Title: FARSB (Phenylalanyl-tRNA synthetase beta subunit) in Oryctolagus cuniculus [A0A5F9C7D2]

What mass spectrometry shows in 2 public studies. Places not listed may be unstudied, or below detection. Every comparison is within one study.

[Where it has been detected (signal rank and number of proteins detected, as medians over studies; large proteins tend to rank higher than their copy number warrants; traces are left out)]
- liver (Oryctolagus cuniculus with Rabbit haemorrhagic disease virus); no. 370 of 1200 (1 study)
- liver; no. 400 of 1100 (1 study)
- heart left ventricle; no. 850 of 4300 (1 study)